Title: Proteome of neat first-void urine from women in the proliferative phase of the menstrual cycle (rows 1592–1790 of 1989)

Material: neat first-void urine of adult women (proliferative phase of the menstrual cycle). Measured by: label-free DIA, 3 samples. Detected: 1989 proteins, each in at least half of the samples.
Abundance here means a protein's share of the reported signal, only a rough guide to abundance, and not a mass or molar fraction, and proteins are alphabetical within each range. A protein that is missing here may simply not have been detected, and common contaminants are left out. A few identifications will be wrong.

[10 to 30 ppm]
ABO (Histo-blood group ABO system transferase) [P16442]; ADIPOQ (Adiponectin) [Q15848]; ARPC1B (Actin-related protein 2/3 complex subunit 1B) [O15143]; ATP6V1B2 (V-type proton ATPase subunit B, brain isoform) [P21281]; BLVRA (Biliverdin reductase A) [P53004]; BPNT2 (Golgi-resident adenosine 3',5'-bisphosphate 3'-phosphatase) [Q9NX62]; CST5 (Cystatin-D) [P28325]; CXCL14 (C-X-C motif chemokine 14) [O95715]; DECR1 (2,4-dienoyl-CoA reductase [(3E)-enoyl-CoA-producing], mitochondrial) [Q16698]; DYNC1H1 (Cytoplasmic dynein 1 heavy chain 1) [Q14204]; HMGB1P1/HMGB1 (High mobility group protein B1-like 1) [B2RPK0]; HNRNPC (Heterogeneous nuclear ribonucleoproteins C1/C2) [P07910]; LDLRAD3 (Low-density lipoprotein receptor class A domain-containing protein 3) [Q86YD5].
MAT2A (S-adenosylmethionine synthase isoform type-2) [P31153]; MBTPS1 (Membrane-bound transcription factor site-1 protease) [Q14703]; NPM1 (Nucleophosmin) [P06748]; PAPLN (Papilin) [O95428]; PKD1 (Polycystin-1) [P98161]; PSG5 (Pregnancy-specific beta-1-glycoprotein 5) [Q15238]; PYGB (Glycogen phosphorylase, brain form) [P11216]; RPL22 (Large ribosomal subunit protein eL22) [P35268]; RPL28 (Large ribosomal subunit protein eL28) [P46779]; SLC13A2 (Solute carrier family 13 member 2) [Q13183]; SNCG (Gamma-synuclein) [O76070]; SPARC (SPARC) [P09486]; STX7 (Syntaxin-7) [O15400].
TWF1 (Twinfilin-1) [Q12792]; TYRP1 (5,6-dihydroxyindole-2-carboxylic acid oxidase) [P17643]; UBE2N (Ubiquitin-conjugating enzyme E2 N) [P61088]; USP14 (Ubiquitin carboxyl-terminal hydrolase 14) [P54578].

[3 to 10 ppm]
AARS1 (Alanine--tRNA ligase, cytoplasmic) [P49588]; ABI1 (Abl interactor 1) [Q8IZP0]; ACAA2 (3-ketoacyl-CoA thiolase, mitochondrial) [P42765]; ACSM2B (Acyl-coenzyme A synthetase ACSM2B, mitochondrial) [Q68CK6]; ADAM10 (Disintegrin and metalloproteinase domain-containing protein 10) [O14672]; ADGRB2 (Adhesion G protein-coupled receptor B2) [O60241]; ADGRF1 (Adhesion G-protein coupled receptor F1) [Q5T601]; AHCYL1 (S-adenosylhomocysteine hydrolase-like protein 1) [O43865]; AHSA1 (Activator of 90 kDa heat shock protein ATPase homolog 1) [O95433]; ALCAM (CD166 antigen) [Q13740]; ALOX12 (Polyunsaturated fatty acid lipoxygenase ALOX12) [P18054].
ANGPTL3 (Angiopoietin-related protein 3) [Q9Y5C1]; ANGPTL6 (Angiopoietin-related protein 6) [Q8NI99]; ANXA8L1 (Annexin A8-like protein 1) [Q5VT79]; ASPDH (Aspartate dehydrogenase domain-containing protein) [A6ND91]; ATOX1 (Copper transport protein ATOX1) [O00244]; ATP12A (Potassium-transporting ATPase alpha chain 2) [P54707]; ATP6V0A1 (V-type proton ATPase 116 kDa subunit a 1) [Q93050]; ATP6V1F (V-type proton ATPase subunit F) [Q16864]; C8B (Complement component C8 beta chain) [P07358]; CCL15 (C-C motif chemokine 15) [Q16663]; CCT4 (T-complex protein 1 subunit delta) [P50991].
CDH22 (Cadherin-22) [Q9UJ99]; CDH3 (Cadherin-3) [P22223]; CELSR2 (Cadherin EGF LAG seven-pass G-type receptor 2) [Q9HCU4]; CFP (Properdin) [P27918]; CLSTN3 (Calsyntenin-3) [Q9BQT9]; CLTB (Clathrin light chain B) [P09497]; CNN3 (Calponin-3) [Q15417]; COL4A6 (Collagen alpha-6(IV) chain) [Q14031]; COX6B1 (Cytochrome c oxidase subunit 6B1) [P14854]; CPA4 (Carboxypeptidase A4) [Q9UI42]; CPD (Carboxypeptidase D) [O75976].
CPN1 (Carboxypeptidase N catalytic chain) [P15169]; CRCT1 (Cysteine-rich C-terminal protein 1) [Q9UGL9]; CRIPTO/CRIPTO3 (Protein Cripto) [P13385]; CRYBG1 (Beta/gamma crystallin domain-containing protein 1) [Q9Y4K1]; CRYGD (Gamma-crystallin D) [P07320]; CTNNA1 (Catenin alpha-1) [P35221]; CTSF (Cathepsin F) [Q9UBX1]; CX3CL1 (Fractalkine) [P78423]; DDB1 (DNA damage-binding protein 1) [Q16531]; DMBT1 (Scavenger receptor cysteine-rich domain-containing protein DMBT1) [Q9UGM3]; DNAJC3 (DnaJ homolog subfamily C member 3) [Q13217].
DPP3 (Dipeptidyl peptidase 3) [Q9NY33]; EEF1D (Elongation factor 1-delta) [P29692]; EFNA5 (Ephrin-A5) [P52803]; ENPP4 (Bis(5'-adenosyl)-triphosphatase ENPP4) [Q9Y6X5]; ERBB4 (Receptor tyrosine-protein kinase erbB-4) [Q15303]; ERP29 (Endoplasmic reticulum resident protein 29) [P30040]; F9 (Coagulation factor IX) [P00740]; FAM171A1 (Protein FAM171A1) [Q5VUB5]; FCAMR (High affinity immunoglobulin alpha and immunoglobulin mu Fc receptor) [Q8WWV6]; FKBP4 (Peptidyl-prolyl cis-trans isomerase FKBP4) [Q02790]; FREM1 (FRAS1-related extracellular matrix protein 1) [Q5H8C1].
FUT6 (4-galactosyl-N-acetylglucosaminide 3-alpha-L-fucosyltransferase FUT6) [P51993]; GALE (UDP-glucose 4-epimerase) [Q14376]; GARS1 (Glycine--tRNA ligase) [P41250]; GCSH (Glycine cleavage system H protein, mitochondrial) [P23434]; GDPD3 (Lysophospholipase D GDPD3) [Q7L5L3]; GIPC1 (PDZ domain-containing protein GIPC1) [O14908]; GLTP (Glycolipid transfer protein) [Q9NZD2]; GPC6 (Glypican-6) [Q9Y625]; GPD1L (Glycerol-3-phosphate dehydrogenase 1-like protein) [Q8N335]; H1-0 (Histone H1.0) [P07305]; HK3 (Hexokinase-3) [P52790].
HNRNPD (Heterogeneous nuclear ribonucleoprotein D0) [Q14103]; HPRT1 (Hypoxanthine-guanine phosphoribosyltransferase) [P00492]; HYOU1 (Hypoxia up-regulated protein 1) [Q9Y4L1]; IGFL1 (Insulin growth factor-like family member 1) [Q6UW32]; IGHD (Immunoglobulin heavy constant delta) [P01880]; IGHV2-70 (Immunoglobulin heavy variable 2-70) [P01814]; IGHV3-73 (Immunoglobulin heavy variable 3-73) [A0A0B4J1V6]; ITGAV (Integrin alpha-V) [P06756]; ITIH5 (Inter-alpha-trypsin inhibitor heavy chain H5) [Q86UX2]; JAML (Junctional adhesion molecule-like) [Q86YT9]; KAZALD1 (Kazal-type serine protease inhibitor domain-containing protein 1) [Q96I82].
KCP (Kielin/chordin-like protein) [Q6ZWJ8]; KIAA1549 (UPF0606 protein KIAA1549) [Q9HCM3]; KIT (Mast/stem cell growth factor receptor Kit) [P10721]; KPNB1 (Importin subunit beta-1) [Q14974]; KRT7 (Keratin, type II cytoskeletal 7) [P08729]; LANCL1 (Glutathione S-transferase LANCL1) [O43813]; LILRB2 (Leukocyte immunoglobulin-like receptor subfamily B member 2) [Q8N423]; LNPEP (Leucyl-cystinyl aminopeptidase) [Q9UIQ6]; LTA4H (Leukotriene A-4 hydrolase) [P09960]; LYPD6B (Ly6/PLAUR domain-containing protein 6B) [Q8NI32]; MAB21L4 (Protein mab-21-like 4) [Q08AI8].
MANSC1 (MANSC domain-containing protein 1) [Q9H8J5]; MGAT1 (Alpha-1,3-mannosyl-glycoprotein 2-beta-N-acetylglucosaminyltransferase) [P26572]; MTAP (S-methyl-5'-thioadenosine phosphorylase) [Q13126]; MYH14 (Myosin-14) [Q7Z406]; MYL12B/MYL12A (Myosin regulatory light chain 12B) [O14950]; MYO6 (Unconventional myosin-VI) [Q9UM54]; MYRF (Myelin regulatory factor) [Q9Y2G1]; NAGK (N-acetyl-D-glucosamine kinase) [Q9UJ70]; NARS1 (Asparagine--tRNA ligase, cytoplasmic) [O43776]; NPR1 (Atrial natriuretic peptide receptor 1) [P16066]; NTRK2 (BDNF/NT-3 growth factors receptor) [Q16620].
OLA1 (Obg-like ATPase 1) [Q9NTK5]; PABPC1 (Polyadenylate-binding protein 1) [P11940]; PACSIN2 (Protein kinase C and casein kinase substrate in neurons protein 2) [Q9UNF0]; PACSIN3 (Protein kinase C and casein kinase substrate in neurons protein 3) [Q9UKS6]; PCK2 (Phosphoenolpyruvate carboxykinase [GTP], mitochondrial) [Q16822]; PCMT1 (Protein-L-isoaspartate(D-aspartate) O-methyltransferase) [P22061]; PGM2 (Phosphopentomutase) [Q96G03]; PKHD1 (Fibrocystin) [P08F94]; PLBD1 (Phospholipase B-like 1) [Q6P4A8]; PLCD1 (1-phosphatidylinositol 4,5-bisphosphate phosphodiesterase delta-1) [P51178]; PLEC (Plectin) [Q15149].
PLIN3 (Perilipin-3) [O60664]; PLPBP (Pyridoxal phosphate homeostasis protein) [O94903]; PLS1 (Plastin-1) [Q14651]; PNPO (Pyridoxine-5'-phosphate oxidase) [Q9NVS9]; POF1B (Protein POF1B) [Q8WVV4]; PRSS23 (Serine protease 23) [O95084]; PSG4 (Pregnancy-specific beta-1-glycoprotein 4) [Q00888]; PSMB4 (Proteasome subunit beta type-4) [P28070]; PSMC3 (26S proteasome regulatory subunit 6A) [P17980]; RAB21 (Ras-related protein Rab-21) [Q9UL25]; RAB5B (Ras-related protein Rab-5B) [P61020].
RAB8B (Ras-related protein Rab-8B) [Q92930]; RALB (Ras-related protein Ral-B) [P11234]; RAPGEF3 (Rap guanine nucleotide exchange factor 3) [O95398]; RHOG (Rho-related GTP-binding protein RhoG) [P84095]; RNF128 (E3 ubiquitin-protein ligase RNF128) [Q8TEB7]; ROBO1 (Roundabout homolog 1) [Q9Y6N7]; RPL10A (Large ribosomal subunit protein uL1) [P62906]; RPL6 (Large ribosomal subunit protein eL6) [Q02878]; SCGB2A2 (Mammaglobin-A) [Q13296]; SCIN (Scinderin) [Q9Y6U3]; SCN1B (Sodium channel regulatory subunit beta-1) [Q07699].
SCN2B (Sodium channel regulatory subunit beta-2) [O60939]; SDC2 (Syndecan-2) [P34741]; SELENOF (Selenoprotein F) [O60613]; SERPINB8 (Serpin B8) [P50452]; SLC22A2 (Solute carrier family 22 member 2) [O15244]; SLC22A6 (Solute carrier family 22 member 6) [Q4U2R8]; SMS (Spermine synthase) [P52788]; SNF8 (Vacuolar-sorting protein SNF8) [Q96H20]; SOD2 (Superoxide dismutase [Mn], mitochondrial) [P04179]; SPAG9 (C-Jun-amino-terminal kinase-interacting protein 4) [O60271]; SPP2 (Secreted phosphoprotein 24) [Q13103].
ST3GAL4 (CMP-N-acetylneuraminate-beta-galactosamide-alpha-2,3-sialyltransferase 4) [Q11206]; SULT1C2 (Sulfotransferase 1C2) [O00338]; SUSD1 (Sushi domain-containing protein 1) [Q6UWL2]; TAOK1 (Serine/threonine-protein kinase TAO1) [Q7L7X3]; TCAP (Telethonin) [O15273]; TENM4 (Teneurin-4) [Q6N022]; THBS2 (Thrombospondin-2) [P35442]; TLR2 (Toll-like receptor 2) [O60603]; TMT1A (Thiol S-methyltransferase TMT1A) [Q9H8H3]; TNFRSF19 (Tumor necrosis factor receptor superfamily member 19) [Q9NS68]; TP53I3 (Quinone oxidoreductase PIG3) [Q53FA7].
TRIM16 (Tripartite motif-containing protein 16) [O95361]; TRPV5 (Transient receptor potential cation channel subfamily V member 5) [Q9NQA5]; TSPAN4 (Tetraspanin-4) [O14817]; ULBP3 (UL16-binding protein 3) [Q9BZM4]; ULK3 (Serine/threonine-protein kinase ULK3) [Q6PHR2]; VAMP2 (Vesicle-associated membrane protein 2) [P63027]; VCAN (Versican core protein) [P13611]; VDAC3 (Non-selective voltage-gated ion channel VDAC3) [Q9Y277]; VEGFA (Vascular endothelial growth factor A, long form) [P15692]; VPS25 (Vacuolar protein-sorting-associated protein 25) [Q9BRG1]; VPS35 (Vacuolar protein sorting-associated protein 35) [Q96QK1].
VPS37C (Vacuolar protein sorting-associated protein 37C) [A5D8V6]; VTCN1 (V-set domain-containing T-cell activation inhibitor 1) [Q7Z7D3]; WARS1 (Tryptophan--tRNA ligase, cytoplasmic) [P23381]; XPNPEP1 (Xaa-Pro aminopeptidase 1) [Q9NQW7].